== Ankrd49 – Ankyrin repeat domain-containing protein 49, Mus musculus ==

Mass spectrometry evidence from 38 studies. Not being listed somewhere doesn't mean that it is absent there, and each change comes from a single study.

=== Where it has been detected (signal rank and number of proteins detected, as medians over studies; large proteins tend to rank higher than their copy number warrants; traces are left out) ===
• spinal cord stem cell cultures	#3100 of 7700 (1 study)
• C2C12 myotubes	#2500 of 3600 (1 study)
• neural progenitor cells	#3500 of 6300 (1 study)
• calvarial osteoblasts	#3100 of 4800 (1 study)
• pancreatic cancer organoids	#3200 of 5100 (1 study)
• heart	#3200 of 4900 (1 study)
• testis	#4500 of 9500 (2 studies, 2500 to 6600)
• liver	#3900 of 6500 (5 studies, 2600 to 5700)
• embryo head	#4200 of 7400 (1 study)
• round spermatids	#4000 of 6100 (2 studies, 3600 to 4500)
• cortex	#4200 of 6700 (1 study)
• BV-2 cells	#4900 of 8100 (1 study)
• somites	#4700 of 7500 (1 study)
• Th2 cells	#4700 of 7200 (1 study)
• hippocampus	#4700 of 7000 (2 studies, 4600 to 4900)
• posterior presomitic mesoderm	#4900 of 7400 (1 study)
• pluripotent stem cells	#4800 of 7000 (1 study)
• bone marrow-derived macrophages	#4900 of 7200 (2 studies, 4000 to 5700)
• intestine	#5100 of 7800 (2 studies, 4900 to 5300)
• anterior presomitic mesoderm	#5100 of 7500 (1 study)
• ovary	#5300 of 7900 (1 study)
• cortical neurons	#5800 of 8600 (1 study)
• blood progenitor cells	#5800 of 8300 (1 study)
• embryonic fibroblasts	#6100 of 8800 (1 study)

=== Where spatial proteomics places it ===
• cytoplasm (UniProt gives nucleus)	liver

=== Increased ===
• primary B cells from mouse lymph nodes; activated vs naive: 1.5x (n=3)
• CD19+ B cells sorted from lymph nodes of adult C57BL/6 mice; LPS and IL-4 (24 h) vs naive: 2.2x (n=3)
• B cells purified from lymph nodes of adult C57BL/6 mice; anti-CD40 + IL-4 (40 h) vs naive: 4x (n=3)
• B cells purified from lymph nodes of adult C57BL/6 mice; anti-IgM (40 h) vs naive: 3.7x (n=3)
• B cells purified from lymph nodes of adult C57BL/6 mice; anti-IgM + anti-CD40 (40 h) vs naive: 3.9x (n=3)
• B cells purified from lymph nodes of adult C57BL/6 mice; anti-IgM + anti-CD40 + IL-4 (40 h) vs naive: 3.2x (n=3)
• B cells purified from lymph nodes of adult C57BL/6 mice; anti-IgM + IL-4 (40 h) vs naive: 4.7x (n=3)
• CD8+ T cells from wild-type mice; CD3/CD28 stimulation for 48 h vs not stimulated, Foxk1 knockout: 1.9x (n=4)
• mouse E14Tg2a embryonic stem cells; serum/LIF steady state vs 2iL ground state: 1.7x (n=3)
• inguinal white adipose tissue of adult male C57BL/6J mice; high-fat diet-induced obesity vs chow-fed control: 6x (n=5)
• cytoplasmic fraction of livers from 3-month-old C57BL/6 mice; hepatocyte-specific Atg7 knockout vs control: 4.4x
• cultured primary mouse mast cells; IL-4 vs untreated: 1.7x (n=4)
• cultured primary mouse mast cells; IgE and IL-4 vs untreated: 1.6x (n=4)

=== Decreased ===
• splenic follicular B cells from mice, sorted and activated in culture with anti-IgM and IL-4 for 24 h; Myc knockout vs control: quantified only in Control (n=3)
• splenic CD23+ B cells from mice, purified and stimulated in vitro; TLR9 ligand added vs none, in wild-type B cells stimulated with anti-IgM and anti-CD40: 1.4x (n=4)
• splenic CD23+ B cells from mice, purified and stimulated in vitro; TLR9 ligand added vs none, in Rock1 knockout B cells stimulated with anti-IgM and anti-CD40: 1.4x (n=4)
• primary hepatocytes isolated from liver of adult male C57BL/6NTac mice and 2D-cultured vs liver of adult male C57BL/6NTac mice; 24 h 2D culture of primary hepatocytes vs whole liver: 2.2x (n=8)
• testis of six-week-old male C57 mice; NHWD870 (4 mg/kg, 3 weeks) vs untreated: 1.7x (n=3)

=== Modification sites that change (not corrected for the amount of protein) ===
• S48 phosphorylation (Q8VE42): mouse NMuMG mammary epithelial cells stably expressing the indicated construct; Fgfr2 lacking exon 18 overexpression vs GFP: 1.6x lower (n=4)